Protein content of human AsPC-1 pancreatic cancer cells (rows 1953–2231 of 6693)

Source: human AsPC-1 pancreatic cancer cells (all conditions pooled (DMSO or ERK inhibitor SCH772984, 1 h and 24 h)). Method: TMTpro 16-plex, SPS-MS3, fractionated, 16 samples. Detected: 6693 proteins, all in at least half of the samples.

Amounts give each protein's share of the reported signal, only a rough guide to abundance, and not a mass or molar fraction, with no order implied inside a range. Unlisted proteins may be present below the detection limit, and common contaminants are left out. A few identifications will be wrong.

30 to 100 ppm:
AP2-associated protein kinase 1 (AAK1); sn-1-specific diacylglycerol lipase ABHD11 (ABHD11); Acyl-CoA dehydrogenase family member 10 (ACAD10); Low molecular weight phosphotyrosine protein phosphatase (ACP1); Lysosomal acid phosphatase (ACP2); Acetyl-coenzyme A synthetase, cytoplasmic (ACSS2); Acireductone dioxygenase (ADI1); Arf-GAP domain and FG repeat-containing protein 1 (AGFG1); Protein argonaute-2 (AGO2); Protein ELYS (AHCTF1); Adenylate kinase 4, mitochondrial (AK4); Aldehyde dehydrogenase X, mitochondrial (ALDH1B1); Ankyrin repeat domain-containing protein 26 (ANKRD26); MICOS complex subunit MIC27 (APOOL); ADP-ribosylation factor 6 (ARF6); ADP-ribosylation factor GTPase-activating protein 3 (ARFGAP3); Arfaptin-1 (ARFIP1); E3 ubiquitin-protein ligase ARIH1 (ARIH1); ADP-ribosylation factor-like protein 6-interacting protein 1 (ARL6IP1); Arf-GAP with SH3 domain, ANK repeat and PH domain-containing protein 2 (ASAP2); Ubiquitin-like modifier-activating enzyme ATG7 (ATG7).
ATP synthase F(1) complex subunit gamma, mitochondrial (ATP5F1C); V-type proton ATPase subunit d 1 (ATP6V0D1); V-type proton ATPase subunit B, brain isoform (ATP6V1B2); V-type proton ATPase subunit H (ATP6V1H); B-cell receptor-associated protein 29 (BCAP29); Pre-mRNA-splicing factor SPF27 (BCAS2); Myc box-dependent-interacting protein 1 (BIN1); Bromodomain-containing protein 4 (BRD4); Mitotic checkpoint protein BUB3 (BUB3); Calcium-binding and coiled-coil domain-containing protein 2 (CALCOCO2); Caveolin-2 (CAV2); Coiled-coil domain-containing protein 86 (CCDC86); Girdin (CCDC88A); CD2 antigen cytoplasmic tail-binding protein 2 (CD2BP2); Membrane cofactor protein (CD46); CD82 antigen (CD82); Parafibromin (CDC73); Cyclin-dependent kinase 12 (CDK12); CDK5 regulatory subunit-associated protein 3 (CDK5RAP3); Chromodomain-helicase-DNA-binding protein 1 (CHD1); Rab proteins geranylgeranyltransferase component A 1 (CHM).
Charged multivesicular body protein 1a (CHMP1A); Probable cytosolic iron-sulfur protein assembly protein CIAO1 (CIAO1); Anamorsin (CIAPIN1); Conserved oligomeric Golgi complex subunit 2 (COG2); Coatomer subunit gamma-2 (COPG2); Coronin-7 (CORO7); Probable serine carboxypeptidase CPVL (CPVL); Cleavage stimulation factor subunit 2 (CSTF2); C-terminal-binding protein 1 (CTBP1); CWF19-like protein 1 (CWF19L1); dCTP pyrophosphatase 1 (DCTPP1); ATP-dependent RNA helicase DDX24 (DDX24); ATP-dependent RNA helicase DHX30 (DHX30); Dimethyladenosine transferase (DIMT1); Exosome complex exonuclease RRP44 (DIS3); Disks large homolog 1 (DLG1); DnaJ homolog subfamily B member 12 (DNAJB12); Dedicator of cytokinesis protein 9 (DOCK9); Dynein light chain roadblock-type 1 (DYNLRB1); Ethylmalonyl-CoA decarboxylase (ECHDC1); Eukaryotic elongation factor 2 kinase (EEF2K).
Selenocysteine-specific elongation factor (EEFSEC); Ephrin-B2 (EFNB2); Elongator complex protein 6 (ELP6); Ribosomal RNA small subunit methyltransferase NEP1 (EMG1); Echinoderm microtubule-associated protein-like 3 (EML3); Endonuclease domain-containing 1 protein (ENDOD1); Bifunctional epoxide hydrolase 2 (EPHX2); General transcription and DNA repair factor IIH helicase/translocase subunit XPB (ERCC3); Endoplasmic reticulum metallopeptidase 1 (ERMP1); RNA-binding protein EWS (EWSR1); Protein FAM114A2 (FAM114A2); Phenylalanine--tRNA ligase alpha subunit (FARSA); Fibrinogen silencer-binding protein (FSBP); RNA-binding protein FXR1 (FXR1); Large ribosomal subunit protein mL64 (GADD45GIP1); Galactocerebrosidase (GALC); Polypeptide N-acetylgalactosaminyltransferase 5 (GALNT5); Beta-1,3-galactosyl-O-glycosyl-glycoprotein beta-1,6-N-acetylglucosaminyltransferase 3 (GCNT3); Glycine cleavage system H protein, mitochondrial (GCSH); GRB10-interacting GYF protein 2 (GIGYF2); ARF GTPase-activating protein GIT2 (GIT2).
Lactoylglutathione lyase (GLO1); GMP reductase 2 (GMPR2); Guanine nucleotide-binding protein subunit alpha-11 (GNA11); Golgin subfamily A member 5 (GOLGA5); Golgi phosphoprotein 3 (GOLPH3); Gephyrin (GPHN); G-patch domain and KOW motifs-containing protein (GPKOW); COP9 signalosome complex subunit 1 (GPS1); General transcription factor IIF subunit 1 (GTF2F1); General transcription factor IIF subunit 2 (GTF2F2); General transcription factor 3C polypeptide 1 (GTF3C1); Probable helicase with zinc finger domain (HELZ); Probable E3 ubiquitin-protein ligase HERC4 (HERC4); Protein HGH1 homolog (HGH1); Huntingtin-interacting protein 1-related protein (HIP1R); High mobility group protein B3 (HMGB3); Hydroxymethylglutaryl-CoA lyase, mitochondrial (HMGCL); Hyaluronan mediated motility receptor (HMMR); Heterogeneous nuclear ribonucleoprotein L-like (HNRNPLL); Hsp70-binding protein 1 (HSPBP1); Isopentenyl-diphosphate Delta-isomerase 1 (IDI1).
Immunoglobulin-binding protein 1 (IGBP1); Integrin-linked kinase-associated serine/threonine phosphatase 2C (ILKAP); Phosphatidylinositol 3,4,5-trisphosphate 5-phosphatase 2 (INPPL1); Iron-responsive element-binding protein 2 (IREB2); Tyrosine-protein kinase JAK1 (JAK1); Jupiter microtubule associated homolog 2 (JPT2); Kinesin-like protein KIF2A (KIF2A); Importin subunit alpha-7 (KPNA6); Serine beta-lactamase-like protein LACTB, mitochondrial (LACTB); Serine/threonine-protein kinase LMTK2 (LMTK2); Protein LSM12 (LSM12); Protein LSM14 homolog A (LSM14A); Dolichyl-diphosphooligosaccharide--protein glycosyltransferase subunit MAGT1 (MAGT1); Mini-chromosome maintenance complex-binding protein (MCMBP); Glutathione S-transferase 3, mitochondrial (MGST3); Protein MIX23 (MIX23); Large ribosomal subunit protein uL1m (MRPL1); Large ribosomal subunit protein uL3m (MRPL3); Large ribosomal subunit protein mL50 (MRPL50); Small ribosomal subunit protein uS10m (MRPS10); Small ribosomal subunit protein mS22 (MRPS22).
Small ribosomal subunit protein mS34 (MRPS34); Ribosome-recycling factor, mitochondrial (MRRF); Mitochondrial carrier homolog 1 (MTCH1); Myotubularin (MTM1); Myotrophin (MTPN); Microtubule-associated tumor suppressor 1 (MTUS1); Metaxin-2 (MTX2); c-Myc-binding protein (MYCBP); Gamma-soluble NSF attachment protein (NAPG); Nibrin (NBN); Nuclear receptor corepressor 2 (NCOR2); Acyl carrier protein, mitochondrial (NDUFAB1); NADH dehydrogenase [ubiquinone] 1 alpha subcomplex assembly factor 2 (NDUFAF2); NADH dehydrogenase [ubiquinone] 1 beta subcomplex subunit 10 (NDUFB10); E3 ubiquitin-protein ligase NEDD4 (NEDD4); Serine/threonine-protein kinase Nek9 (NEK9); Negative elongation factor E (NELFE); NFATC2-interacting protein (NFATC2IP); Nuclear factor NF-kappa-B p105 subunit (NFKB1); Nuclear factor NF-kappa-B p100 subunit (NFKB2); Ephexin-1 (NGEF).
Protein Niban 1 (NIBAN1); Nipped-B-like protein (NIPBL); Nucleolar protein 11 (NOL11); U3 small nucleolar RNA-associated protein NOL7 (NOL7); Polynucleotide 5'-hydroxyl-kinase NOL9 (NOL9); 5'(3')-deoxyribonucleotidase, cytosolic type (NT5C); Cytosolic Fe-S cluster assembly factor NUBP1 (NUBP1); Protein numb homolog (NUMB); Nuclear RNA export factor 1 (NXF1); 2'-5'-oligoadenylate synthase 1 (OAS1); OCIA domain-containing protein 1 (OCIAD1); Inositol polyphosphate 5-phosphatase OCRL (OCRL); Platelet-activating factor acetylhydrolase IB subunit alpha1 (PAFAH1B3); PALM2-AKAP2 fusion protein (PALM2AKAP2); Protein polybromo-1 (PBRM1); Pyruvate dehydrogenase protein X component, mitochondrial (PDHX); Membrane-associated progesterone receptor component 1 (PGRMC1); PHD finger protein 6 (PHF6); Phosphatidylinositol 4-phosphate 3-kinase C2 domain-containing subunit alpha (PIK3C2A); Phospholipase A-2-activating protein (PLAA); Tissue-type plasminogen activator (PLAT).
Urokinase plasminogen activator surface receptor (PLAUR); DNA-directed RNA polymerase I subunit RPA2 (POLR1B); DNA-directed RNA polymerase I subunit RPA43 (POLR1F); DNA-directed RNA polymerase II subunit RPB3 (POLR2C); DNA-directed RNA polymerase III subunit RPC3 (POLR3C); Suppressor of SWI4 1 homolog (PPAN); Peptidyl-prolyl cis-trans isomerase-like 4 (PPIL4); Nuclear inhibitor of protein phosphatase 1 (PPP1R8); Serine/threonine-protein phosphatase 2A 65 kDa regulatory subunit A beta isoform (PPP2R1B); Serine/threonine-protein phosphatase 4 regulatory subunit 3A (PPP4R3A); Peptidylprolyl isomerase domain and WD repeat-containing protein 1 (PPWD1); Peroxiredoxin-4 (PRDX4); Serine/threonine-protein kinase PRP4 homolog (PRP4K); Protein PRRC2A (PRRC2A); Proteasome subunit beta type-2 (PSMB2); 26S proteasome non-ATPase regulatory subunit 7 (PSMD7); Prostacyclin synthase (PTGIS); Peptidyl-tRNA hydrolase 2, mitochondrial (PTRH2); Pumilio homolog 1 (PUM1); Periodic tryptophan protein 1 homolog (PWP1); Pyrroline-5-carboxylate reductase 1, mitochondrial (PYCR1).
Queuosine 5'-phosphate N-glycosylase/hydrolase (QNG1); Ras-related protein Rab-22A (RAB22A); Ras GTPase-activating protein 1 (RASA1); Histone-binding protein RBBP4 (RBBP4); RNA-binding protein 10 (RBM10); Pre-mRNA-splicing factor RBM22 (RBM22); RNA-binding protein 26 (RBM26); Transcription factor p65 (RELA); 2-iminobutanoate/2-iminopropanoate deaminase (RIDA); E3 ubiquitin-protein ligase BRE1B (RNF40); mRNA cap guanine-N(7) methyltransferase (RNMT); RNA-binding protein with serine-rich domain 1 (RNPS1); Replication protein A 14 kDa subunit (RPA3); Large ribosomal subunit protein eL34 (RPL34); Small ribosomal subunit protein uS11 (RPS14); Small ribosomal subunit protein uS19 (RPS15); Ribosomal protein S6 kinase alpha-4 (RPS6KA4); Ribosomal RNA processing protein 1 homolog A (RRP1); Scaffold attachment factor B2 (SAFB2); Histone deacetylase complex subunit SAP18 (SAP18); Small COPII coat GTPase SAR1A (SAR1A).
SAP domain-containing ribonucleoprotein (SARNP); Serine--tRNA ligase, mitochondrial (SARS2); N-terminal kinase-like protein (SCYL1); Protein transport protein Sec24A (SEC24A); Nucleoporin SEH1 (SEH1L); Endophilin-B1 (SH3GLB1); Neutral amino acid transporter B(0) (SLC1A5); Solute carrier family 2, facilitated glucose transporter member 1 (SLC2A1); SRA stem-loop-interacting RNA-binding protein, mitochondrial (SLIRP); Sarcolemmal membrane-associated protein (SLMAP); SWI/SNF-related matrix-associated actin-dependent regulator of chromatin subfamily A member 4 (SMARCA4); Cyclic GMP-AMP phosphodiesterase SMPDL3A (SMPDL3A); U2 small nuclear ribonucleoprotein A' (SNRPA1); U1 small nuclear ribonucleoprotein C (SNRPC); Small nuclear ribonucleoprotein G (SNRPG/SNRPGP15); Signal peptidase complex subunit 2 (SPCS2); Msx2-interacting protein (SPEN); Steroid receptor RNA activator 1 (SRA1); Spermidine synthase (SRM); Serine/arginine-rich splicing factor 10 (SRSF10); STEAP1 protein (STEAP1/STEAP1B).
Stimulator of interferon genes protein (STING1); Serine/threonine-protein kinase 26 (STK26); Surfeit locus protein 6 (SURF6); Switch-associated protein 70 (SWAP70); Deoxyribonuclease TATDN1 (TATDN1); Tax1-binding protein 1 (TAX1BP1); TBC1 domain family member 4 (TBC1D4); Dimethyladenosine transferase 2, mitochondrial (TFB2M); TGF-beta receptor type-2 (TGFBR2); THO complex subunit 5 (THOC5); THO complex subunit 6 (THOC6); Thymocyte nuclear protein 1 (THYN1); Mitochondrial import inner membrane translocase subunit Tim23 (TIMM23/TIMM23B); Mitochondrial import inner membrane translocase subunit TIM50 (TIMM50); Thioredoxin-related transmembrane protein 2 (TMX2); Quinone oxidoreductase PIG3 (TP53I3); Tumor protein D52 (TPD52); Transformer-2 protein homolog beta (TRA2B); TRIO and F-actin-binding protein (TRIOBP); tRNA (adenine(58)-N(1))-methyltransferase non-catalytic subunit TRM6 (TRMT6); Elongation factor Ts, mitochondrial (TSFM).
Translin-associated protein X (TSNAX); Tetraspanin-8 (TSPAN8); Tetratricopeptide repeat protein 1 (TTC1); Gamma-tubulin complex component 2 (TUBGCP2); Gamma-tubulin complex component 3 (TUBGCP3); Thioredoxin-like protein 1 (TXNL1); Splicing factor U2AF 35 kDa subunit (U2AF1); NEDD8-activating enzyme E1 catalytic subunit (UBA3); Ubiquitin-like modifier-activating enzyme 5 (UBA5); Ubiquitin-conjugating enzyme E2 C (UBE2C); Ubiquitin-conjugating enzyme E2 K (UBE2K); NEDD8-conjugating enzyme Ubc12 (UBE2M); Ubiquitin domain-containing protein UBFD1 (UBFD1); Ubiquilin-1 (UBQLN1); UBX domain-containing protein 4 (UBXN4); Ubiquinol-cytochrome c reductase complex assembly factor 2 (UQCC2); Cytochrome b-c1 complex subunit Rieske, mitochondrial (UQCRFS1/UQCRFS1P1); Ubiquitin carboxyl-terminal hydrolase 8 (USP8); U3 small nucleolar RNA-associated protein 4 homolog (UTP4); Vacuolar protein sorting-associated protein 16 homolog (VPS16); WD repeat and FYVE domain-containing protein 1 (WDFY1).
WD repeat-containing protein 75 (WDR75); Y-box-binding protein 3 (YBX3); Tyrosine-protein kinase Yes (YES1); Protein YIPF3 (YIPF3); Zinc finger CCCH domain-containing protein 7A (ZC3H7A); Cytoplasmic 60S subunit biogenesis factor ZNF622 (ZNF622).